## Pseudomonas putida fkpB, Peptidyl-prolyl cis-trans isomerase

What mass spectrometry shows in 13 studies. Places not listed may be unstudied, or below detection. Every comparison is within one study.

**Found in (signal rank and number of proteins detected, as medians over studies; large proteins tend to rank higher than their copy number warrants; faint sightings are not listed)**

- cultured cells: #1100 of 2000 (13 studies, middle half 900 to 1200)

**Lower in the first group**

- acetate vs glucose as carbon source — Pseudomonas putida KT2440 wild-type strain cultures — 1.8-fold (n=3)
- glucose with acetate vs glucose alone — Pseudomonas putida KT2440 wild-type strain cultures — 1.9-fold (n=3)